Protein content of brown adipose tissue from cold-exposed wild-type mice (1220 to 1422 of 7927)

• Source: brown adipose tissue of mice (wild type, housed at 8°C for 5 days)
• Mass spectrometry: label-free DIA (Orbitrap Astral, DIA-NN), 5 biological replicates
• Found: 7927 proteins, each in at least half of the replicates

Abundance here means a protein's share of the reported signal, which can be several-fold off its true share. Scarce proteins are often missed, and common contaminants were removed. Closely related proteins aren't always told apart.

rank,gene name,amount (ppm)
1220,Lamp2,63
1221,Csrp1,63
1222,Mmab,63
1223,Cfh,63
1224,Gimap4,63
1225,Pcyt2,63
1226,Pfkm,63
1227,Psmd7,63
1228,Rab22a,62
1229,Mrrf,62
1230,Cmbl,62
1231,Psmd6,62
1232,Isoc1,62
1233,Fem1b,62
1234,Nadk2,61
1235,Capns1,61
1236,Eloc,61
1237,Hdgf,61
1238,Gmfb,61
1239,Agk,61
1240,Ciapin1,61
1241,Ppid,61
1242,Rab6a,61
1243,Csnk2a1,61
1244,Iah1,61
1245,Lnpep,61
1246,Mix23,61
1247,Arhgdib,61
1248,Slc12a2,61
1249,Cox17,61
1250,Adsl,61
1251,Slirp,61
1252,Rab21,61
1253,Dlg1,60
1254,Impdh1,60
1255,Prkaca,60
1256,Hacl1,60
1257,Hmgb2,60
1258,Psmd12,60
1259,Anxa11,60
1260,Sgcd,60
1261,Vps33b,60
1262,Dmac1,60
1263,Vps13c,60
1264,S100a11,60
1265,Eif3f,60
1266,Cox15,60
1267,Ppp4c,60
1268,Rrbp1,59
1269,Ddb1,59
1270,Actr1b,59
1271,Marchf5,59
1272,Mesd,59
1273,Pacsin2,59
1274,Tbca,59
1275,Aimp1,59
1276,Gja1,59
1277,Sec61b,59
1278,Macroh2a1,59
1279,Arcn1,59
1280,Aldh3b2,59
1281,Tmed5,59
1282,Tecpr1,58
1283,Fdxr,58
1284,Fis1,58
1285,Oxsr1,58
1286,Tardbp,58
1287,Calu,58
1288,Sephs2,58
1289,Tpm3,58
1290,Dhx9,58
1291,Pdcd6ip,58
1292,Eif3g,57
1293,Tbc1d9b,57
1294,Mpdu1,57
1295,Tmem186,57
1296,Mme,57
1297,Rab3d,57
1298,C9,57
1299,H6pd,57
1300,Yars1,57
1301,Tmem70,57
1302,Plec,56
1303,Cmc2,56
1304,Cpne1,56
1305,Eif3e,56
1306,Coq5,56
1307,Eif2s2,56
1308,Mrps22,56
1309,Capg,56
1310,Pitpnb,56
1311,Lta4h,56
1312,Ppp2r2a,55
1313,Mrpl21,55
1314,Eng,55
1315,Eif4g2,55
1316,Ndufaf1,55
1317,Mlf2,55
1318,Farsb,55
1319,Atl2,55
1320,Sec31a,55
1321,Rpl36,55
1322,Amacr,55
1323,Ndufaf4,55
1324,Uso1,55
1325,Numa1,55
1326,Echdc2,55
1327,Rab35,55
1328,Tcea1,54
1329,Ddx21,54
1330,Parva,54
1331,Uggt1,54
1332,Ipo9,54
1333,Serpinf2,54
1334,Tmem135,54
1335,Nifk,53
1336,Timm22,53
1337,Npepps,53
1338,Vav3,53
1339,Lipt1,53
1340,Psmc2,53
1341,P4ha1,53
1342,Atp6v1h,53
1343,Myadm,53
1344,Myh11,53
1345,Ap1g1,53
1346,Dpp3,53
1347,Iscu,53
1348,Ube2m,52
1349,Samhd1,52
1350,Snrpg,52
1351,Snx2,52
1352,Serhl,52
1353,Lactb2,52
1354,Otub1,52
1355,Alkbh6,52
1356,Tpd52l2,52
1357,Gspt1,52
1358,Rragc,51
1359,Rpap3,51
1360,Adissp,51
1361,Rab13,51
1362,Acp6,51
1363,Hmox2,51
1364,Fxr1,51
1365,Eif3j1/Eif3j2,51
1366,Cacybp,51
1367,Dync1li1,51
1368,Mrps12,51
1369,Ostf1,51
1370,Snrpb,51
1371,Gstt1,51
1372,Npr3,51
1373,Clic1,51
1374,Mrpl46,51
1375,Cryzl2,50
1376,S100a13,50
1377,Cops6,50
1378,Fbxo21,50
1379,Abhd6,50
1380,Psmc6,50
1381,Itih2,50
1382,Psmd3,50
1383,Shmt1,50
1384,Cpt1a,50
1385,Tpp2,50
1386,Timm9,50
1387,Sncg,50
1388,Gadd45gip1,50
1389,Mrps6,49
1390,Dynll1,49
1391,Srsf3,49
1392,Fitm2,49
1393,Tubb2a,49
1394,Epb41,49
1395,Blmh,49
1396,Ppcs,49
1397,Me3,49
1398,Sub1,49
1399,Uqcc1,49
1400,Mrpl3,49
1401,Nsf,49
1402,Tmem120a,49
1403,Hras,49
1404,Adss1,49
1405,Gdi1,49
1406,Cox16,49
1407,Hmgcs1,49
1408,Vwf,49
1409,Psmd4,49
1410,Khsrp,49
1411,Pi4ka,49
1412,Rbm3,49
1413,Ap2a2,49
1414,Inhca,49
1415,Yars2,49
1416,Eif4h,49
1417,Sort1,49
1418,Ralb,49
1419,Mpv17,49
1420,Nudt12,48
1421,Mapre1,48
1422,Ethe1,48